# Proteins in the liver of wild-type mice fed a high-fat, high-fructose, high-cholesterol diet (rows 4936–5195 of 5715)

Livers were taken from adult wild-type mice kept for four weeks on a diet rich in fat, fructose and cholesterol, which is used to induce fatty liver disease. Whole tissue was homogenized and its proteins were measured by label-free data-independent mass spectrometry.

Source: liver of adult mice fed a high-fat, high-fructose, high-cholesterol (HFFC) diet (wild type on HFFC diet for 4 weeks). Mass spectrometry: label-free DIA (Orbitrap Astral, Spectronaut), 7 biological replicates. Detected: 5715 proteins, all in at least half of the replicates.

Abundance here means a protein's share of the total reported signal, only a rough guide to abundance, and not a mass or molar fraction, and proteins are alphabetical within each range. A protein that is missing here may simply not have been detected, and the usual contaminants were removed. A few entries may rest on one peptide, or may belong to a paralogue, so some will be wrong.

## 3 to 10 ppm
gene,protein
Aaas,Aladin
Aatf,Protein AATF
Abcd4,Lysosomal cobalamin transporter ABCD4
Agap3,"Arf-GAP with GTPase, ANK repeat and PH domain-containing protein 3"
Ago1,Protein argonaute-1
Agps,"Alkyldihydroxyacetonephosphate synthase, peroxisomal"
Ahr,Aryl hydrocarbon receptor
Akap10,"A-kinase anchor protein 10, mitochondrial"
Akr1b10,aldose reductase
Alpk3,Alpha-protein kinase 3
Ammecr1l,AMMECR1-like protein
Anapc4,Anaphase-promoting complex subunit 4
Anapc7,Anaphase-promoting complex subunit 7
Angel2,Protein angel homolog 2
Ankhd1,Ankyrin repeat and KH domain containing 1
Anxa13,Annexin A13
Aox2,Aldehyde oxidase 2
Ap4s1,AP-4 complex subunit sigma-1
Apof,Apolipoprotein F
Aqr,RNA helicase aquarius
Arhgap12,Rho GTPase-activating protein 12
Arhgef26,Rho guanine nucleotide exchange factor 26
Arid1b,AT-rich interactive domain-containing protein 1B
Asah2,Neutral ceramidase
Atg12,Ubiquitin-like protein ATG12
Atg2b,Autophagy-related protein 2 homolog B
Atg9a,Autophagy-related protein 9A
Atpsckmt,ATP synthase subunit C lysine N-methyltransferase
Bin3,Bridging integrator 3
Bltp3b,Bridge-like lipid transfer protein family member 3B
Borcs6,BLOC-1-related complex subunit 6
Brat1,Integrator complex assembly factor BRAT1
C2,Complement C2
Capn7,Calpain-7
Casp1,Caspase-1
Ccdc91,Coiled-coil domain-containing protein 91
Ccnt1,Cyclin-T1
Cdc23,Cell division cycle protein 23 homolog
Cdc40,Pre-mRNA-processing factor 17
Cdc42ep2,Cdc42 effector protein 2
Cdkal1,Threonylcarbamoyladenosine tRNA methylthiotransferase
Cemip2,Cell surface hyaluronidase
Cfap418,Cilia- and flagella-associated protein 418
Champ1,Chromosome alignment-maintaining phosphoprotein 1
Chn2,Beta-chimaerin
Cnot8,CCR4-NOT transcription complex subunit 8
Cpeb4,Cytoplasmic polyadenylation element-binding protein 4
Cradd,Death domain-containing protein CRADD
Csf1r,Macrophage colony-stimulating factor 1 receptor
Csnk1g2/Csnk1g3,Casein kinase I isoform gamma-2
Ctu2,Cytoplasmic tRNA 2-thiolation protein 2
Dazap1,DAZ-associated protein 1
Dcaf1,DDB1- and CUL4-associated factor 1
Dennd1a,DENN domain-containing protein 1A
Dhx16,Pre-mRNA-splicing factor ATP-dependent RNA helicase DHX16
Dicer1,Endoribonuclease Dicer
Dip2b,Disco-interacting protein 2 homolog B
Dnaja4,DnaJ homolog subfamily A member 4
Dock5,Dedicator of cytokinesis protein 5
Dohh,Deoxyhypusine hydroxylase
Dph1,2-(3-amino-3-carboxypropyl)histidine synthase subunit 1
Dph2,2-(3-amino-3-carboxypropyl)histidine synthase subunit 2
Dus2,tRNA-dihydrouridine(20) synthase [NAD(P)+]-like
Ehd2,EH domain-containing protein 2
Eif4e2,Eukaryotic translation initiation factor 4E type 2
Elp5,Elongator complex protein 5
Enpp5,Ectonucleotide pyrophosphatase/phosphodiesterase family member 5
Entpd8,Ectonucleoside triphosphate diphosphohydrolase 8
Epx,Eosinophil peroxidase
Exoc6,Exocyst complex component 6
Fastkd2,"FAST kinase domain-containing protein 2, mitochondrial"
Fhip1b,FHF complex subunit HOOK-interacting protein 1B
Fhod1,FH1/FH2 domain-containing protein 1
Fntb,Protein farnesyltransferase subunit beta
Foxo3,Forkhead box protein O3
Fxr2,RNA-binding protein FXR2
Fyb1,FYN-binding protein 1
Gfra1,GDNF family receptor alpha-1
Glipr2,Golgi-associated plant pathogenesis-related protein 1
Gnb1,Guanine nucleotide-binding protein G(I)/G(S)/G(T) subunit beta-1
Gnl3,Guanine nucleotide-binding protein-like 3
Golga3,Golgin subfamily A member 3
Gorasp1,Golgi reassembly-stacking protein 1
Gpatch11,G patch domain-containing protein 11
Gpr155,Lysosomal cholesterol signaling protein
H2-T23,"H-2 class I histocompatibility antigen, D-37 alpha chain"
Hemk2,Methyltransferase HEMK2
Hnf1a,Hepatocyte nuclear factor 1-alpha
Homer1,Homer protein homolog 1
Homer3,Homer protein homolog 3
Ifitm3,Interferon-induced transmembrane protein 3
Iglc2/Iglc3,Ig lambda-2 chain C region
Inpp5d,"Phosphatidylinositol 3,4,5-trisphosphate 5-phosphatase 1"
Inppl1,"Phosphatidylinositol 3,4,5-trisphosphate 5-phosphatase 2"
Ints10,Integrator complex subunit 10
Ints3,Integrator complex subunit 3
Ip6k1,Inositol hexakisphosphate kinase 1
Ipo8,Importin-8
Irak4,Interleukin-1 receptor-associated kinase 4
Irf2bp2,Interferon regulatory factor 2-binding protein 2
Irf2bpl,Probable E3 ubiquitin-protein ligase IRF2BPL
Itch,E3 ubiquitin-protein ligase Itchy
Itgb5,Integrin beta-5
Itpk1,Inositol-tetrakisphosphate 1-kinase
Khnyn,Protein KHNYN
Kptn,KICSTOR complex protein kaptin
Lama4,Laminin subunit alpha-4
Llgl2,LLGL scribble cell polarity complex component 2
Llph,Protein LLP homolog
Lnpep,Leucyl-cystinyl aminopeptidase
Lrrc41,Leucine-rich repeat-containing protein 41
Map3k20,Mitogen-activated protein kinase kinase kinase 20
Map4k5,Mitogen-activated protein kinase kinase kinase kinase 5
Mark3,MAP/microtubule affinity-regulating kinase 3
Mars2,"Methionine--tRNA ligase, mitochondrial"
Mbd3,Methyl-CpG-binding domain protein 3
Mcm4,DNA replication licensing factor MCM4
Met,Hepatocyte growth factor receptor
Micu1,"Calcium uptake protein 1, mitochondrial"
Mios,GATOR2 complex protein MIOS
Mlst8,Target of rapamycin complex subunit LST8
Mmtag2,Multiple myeloma tumor-associated protein 2 homolog
Mphosph8,M-phase phosphoprotein 8
Mrgbp,MRG/MORF4L-binding protein
Mrm3,"rRNA methyltransferase 3, mitochondrial"
Mrpl20,Large ribosomal subunit protein bL20m
Mrpl30,Large ribosomal subunit protein uL30m
Msrb3,"Methionine-R-sulfoxide reductase B3, mitochondrial"
Msto1,Protein misato homolog 1
Mtco1,Cytochrome c oxidase subunit 1
Mthfd1l,"Monofunctional C1-tetrahydrofolate synthase, mitochondrial"
Mtnd5,NADH-ubiquinone oxidoreductase chain 5
Myo5b,Unconventional myosin-Vb
N4bp2l1,NEDD4-binding protein 2-like 1
Naa20,N-alpha-acetyltransferase 20
Ndc1,Nucleoporin NDC1
Nedd1,Protein NEDD1
Neo1,Neogenin
Nudcd3,NudC domain-containing protein 3
Oas1a,2'-5'-oligoadenylate synthase 1A
P2rx4,P2X purinoceptor 4
Pank2,"Pantothenate kinase 2, mitochondrial"
Pcsk6,Proprotein convertase subtilisin/kexin type 6
Pdcd11,Protein RRP5 homolog
Pdzd8,PDZ domain-containing protein 8
Pgk2,Phosphoglycerate kinase 2
Pik3r4,Phosphoinositide 3-kinase regulatory subunit 4
Pja1,E3 ubiquitin-protein ligase Praja-1
Plcb1,"1-phosphatidylinositol 4,5-bisphosphate phosphodiesterase beta-1"
Plxnb1,Plexin-B1
Pnpla6,Patatin-like phospholipase domain-containing protein 6
Polr2g,DNA-directed RNA polymerase II subunit RPB7
Polrmt,"DNA-directed RNA polymerase, mitochondrial"
Pomt1,Protein O-mannosyl-transferase 1
Postn,Periostin
Ppan,Suppressor of SWI4 1 homolog
Ppdpf,Pancreatic progenitor cell differentiation and proliferation factor
Ppl,Periplakin
Ppm1l,Protein phosphatase 1L
Ppp1r14a,Protein phosphatase 1 regulatory subunit 14A
Ppp1r3b,Protein phosphatase 1 regulatory subunit 3B
Ppp1r9b,Neurabin-2
Ppp2r2d,Serine/threonine-protein phosphatase 2A 55 kDa regulatory subunit B delta isoform
Prmt7,Protein arginine N-methyltransferase 7
Ptgis,Prostacyclin synthase
Ptprk,Receptor-type tyrosine-protein phosphatase kappa
Pum1,Pumilio homolog 1
Pum3,Pumilio homolog 3
Pvr,Poliovirus receptor
Pxk,PX domain-containing protein kinase-like protein
Pycard,Apoptosis-associated speck-like protein containing a CARD
Q99KU6,Bombesin receptor-activated protein C6orf89 homolog
Rab13,Ras-related protein Rab-13
Rab33b,Ras-related protein Rab-33B
Rab8b,Ras-related protein Rab-8B
Ralgapb,Ral GTPase-activating protein subunit beta
Rasa3,Ras GTPase-activating protein 3
Rbm19,Probable RNA-binding protein 19
Rbm33,RNA-binding protein 33
Rbmx,"RNA-binding motif protein, X chromosome"
Rcor1,REST corepressor 1
Rgl3,Ral guanine nucleotide dissociation stimulator-like 3
Riox2,Ribosomal oxygenase 2
Rnf31,E3 ubiquitin-protein ligase RNF31
Rpap3,RNA polymerase II-associated protein 3
Rpf2,Ribosome production factor 2 homolog
Rpl7l1,Large ribosomal subunit protein uL30-like 1
Rprd1a,Regulation of nuclear pre-mRNA domain-containing protein 1A
Rtf2,Replication termination factor 2
S100a4,Protein S100-A4
Sde2,Splicing regulator SDE2
Selenoh,Selenoprotein H
Selenow,Selenoprotein W
Serinc1,Serine incorporator 1
Sgsh,Heparan N-sulfatase
Shroom1,Protein Shroom1
Slc17a2,Sodium-dependent phosphate transport protein 3
Slc23a1,Solute carrier family 23 member 1
Slc9a9,Sodium/hydrogen exchanger 9
Smad1/Smad5,Mothers against decapentaplegic homolog 1
Smg5,Nonsense-mediated mRNA decay factor SMG5
Smg8,Nonsense-mediated mRNA decay factor SMG8
Smlr1,Small leucine-rich protein 1
Smpd4,Sphingomyelin phosphodiesterase 4
Snx30,Sorting nexin-30
Sptlc2,Serine palmitoyltransferase 2
Srbd1,S1 RNA-binding domain-containing protein 1
Srpk1,SRSF protein kinase 1
Srxn1,Sulfiredoxin-1
Sting1,Stimulator of interferon genes protein
Stk4,Serine/threonine-protein kinase 4
Tab1,TGF-beta-activated kinase 1 and MAP3K7-binding protein 1
Tax1bp1,Tax1-binding protein 1 homolog
Tbl1xr1,F-box-like/WD repeat-containing protein TBL1XR1
Tcof1,Treacle protein
Tcp11l2,T-complex protein 11-like protein 2
Tfip11,Tuftelin-interacting protein 11
Tgtp2/Tgtp1,T-cell-specific guanine nucleotide triphosphate-binding protein 2
Thnsl1,Threonine synthase-like 1
Tlcd2,TLC domain-containing protein 2
Tmem143,Transmembrane protein 143
Tmem176b,Transmembrane protein 176B
Tmem30b,Cell cycle control protein 50B
Tmem62,Transmembrane protein 62
Tmem65,Transmembrane protein 65
Tmem86b,Lysoplasmalogenase TMEM86B
Tmem9,Proton-transporting V-type ATPase complex assembly regulator TMEM9
Tmf1,TATA element modulatory factor
Tmod1,Tropomodulin-1
Tpd52l1,Tumor protein D53
Traf6,TNF receptor-associated factor 6
Trappc10,Trafficking protein particle complex subunit 10
Trit1,tRNA dimethylallyltransferase
Trmt5,tRNA (guanine(37)-N(1))-methyltransferase
Trp53i11,Tumor protein p53-inducible protein 11
Tsku,Tsukushi
Ttc32,Tetratricopeptide repeat protein 32
Ttc33,Tetratricopeptide repeat protein 33
Tyw1,S-adenosyl-L-methionine-dependent tRNA 4-demethylwyosine synthase TYW1
Ube2e3,Ubiquitin-conjugating enzyme E2 E3
Ubp1,Upstream-binding protein 1
Ubqln4,Ubiquilin-4
Uqcc1,Ubiquinol-cytochrome c reductase complex assembly factor 1
Utp14a,U3 small nucleolar RNA-associated protein 14 homolog A
Vipas39,Spermatogenesis-defective protein 39 homolog
Vps33b,Vacuolar protein sorting-associated protein 33B
Vps50,Syndetin
Vps54,Vacuolar protein sorting-associated protein 54
Wdr7,WD repeat-containing protein 7
Wipf1,WAS/WASL-interacting protein family member 1
Wipf2,WAS/WASL-interacting protein family member 2
Xiap,E3 ubiquitin-protein ligase XIAP
Xpo5,Exportin-5
Ythdf1,YTH domain-containing family protein 1
Zc3h7b,Zinc finger CCCH type containing 7B
Zc3hc1,Zinc finger C3HC-type protein 1
Zgpat,Zinc finger CCCH-type with G patch domain-containing protein
Znf592,Zinc finger protein 592
Znf593,Zinc finger protein 593
Znf830,Zinc finger protein 830